# MNN2 – Alpha-1,2-mannosyltransferase MNN2 in Saccharomyces cerevisiae

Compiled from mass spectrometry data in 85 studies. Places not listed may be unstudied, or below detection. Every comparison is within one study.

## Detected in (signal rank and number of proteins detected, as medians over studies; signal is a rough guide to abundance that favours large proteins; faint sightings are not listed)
  cultured cells | #1000 of 3200 (73 studies, middle half 870 to 1200)
  colonies | #1300 of 2500 (1 study)

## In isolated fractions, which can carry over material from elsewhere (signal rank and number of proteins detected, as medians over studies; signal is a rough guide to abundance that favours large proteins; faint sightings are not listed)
  cultured cells, carbonate-washed membranes | #32 of 2900 (1 study)
  cultured cells, ER membranes, Elo3 immunoisolation | #59 of 2100 (1 study)
  cultured cells, crude membranes | #150 of 3500 (1 study)
  cultured cells, ER membranes, Rtn1 immunoisolation | #140 of 1600 (1 study)
  cultured cells, vacuolar membrane | #220 of 2600 (1 study)
  cultured cells, nucleus | #260 of 3400 (1 study)
  cultured cells, 12,000 g pellet | #300 of 3600 (1 study)
  cultured cells, 24,000 g pellet | #310 of 3400 (1 study)
  cultured cells, insoluble fraction | #320 of 3000 (2 studies, 310 to 340)
  cultured cells, vacuoles | #290 of 1600 (4 studies, 220 to 560)
  cultured cells, 78,000 g pellet | #520 of 2800 (1 study)
  cultured cells, 6,000 g pellet | #680 of 4000 (1 study)
  cultured cells, 1,000 g pellet | #950 of 3900 (1 study)
  cultured cells, 3,000 g pellet | #1000 of 3900 (1 study)

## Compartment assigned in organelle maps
  Golgi apparatus | yeast cells
  golgi apparatus | yeast cells

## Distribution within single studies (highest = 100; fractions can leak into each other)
  fractions of cultured cells: carbonate-washed membranes 100, ER membranes, Rtn1 immunoisolation 98, crude membranes 42, whole 12
  fractions of cultured cells: 12,000 g pellet 100, 24,000 g pellet 89, 6,000 g pellet 51, 3,000 g pellet 35, down to cytosol 3

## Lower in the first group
  42 °C for 60 min vs 25 °C, Hsf1-depleted Msn2/4-deleted cells, in Saccharomyces cerevisiae cells: 2.2-fold (n=3)
  37 °C for 60 min vs 25 °C, Hsf1-depleted Msn2/4-deleted cells, in Saccharomyces cerevisiae cells: 1.6-fold (n=3)
  desiccated and rehydrated soluble fraction vs total lysate, in clarified lysate of Saccharomyces cerevisiae BY4742 cells from log-phase culture: 2.9-fold (n=3)

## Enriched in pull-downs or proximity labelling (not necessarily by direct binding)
  His-Hsc82 pull-down vs untagged strain pull-down, in cobalt-affinity pull-downs from UV-irradiated Saccharomyces cerevisiae W303 cells: quantified only in His-Hsc82 WT (n=3)
  ALFA-tagged Lcb1 pull-down vs untagged control pull-down, in anti-ALFA pull-downs from Saccharomyces cerevisiae cells: 2.7-fold (n=3)
  ALFA-tagged Lcb1 lacking transmembrane helix 1 pull-down vs untagged control pull-down, in anti-ALFA pull-downs from Saccharomyces cerevisiae cells: 2.2-fold (n=3)

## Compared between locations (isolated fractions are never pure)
  Elo3-isolated ER membranes vs whole cell lysate, in Saccharomyces cerevisiae cells expressing Elo3 bait grown in SCD complete medium: 14-fold higher (n=3)
  Rtn1-isolated ER membranes vs whole cell lysate, in Saccharomyces cerevisiae cells expressing Rtn1 bait grown in SCD complete medium: 14-fold higher (n=3)